== Sus scrofa RECK (Reversion inducing cysteine rich protein with kazal motifs) ==

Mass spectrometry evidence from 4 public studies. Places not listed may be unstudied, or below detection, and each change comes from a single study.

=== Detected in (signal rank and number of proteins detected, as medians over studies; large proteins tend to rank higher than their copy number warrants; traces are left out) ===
* lung  no. 3000 of 6100 (1 study)
* granulosa cells  no. 2600 of 4300 (1 study)
* lung  no. 2900 of 4600 (1 study)
* liver  no. 3700 of 5600 (1 study)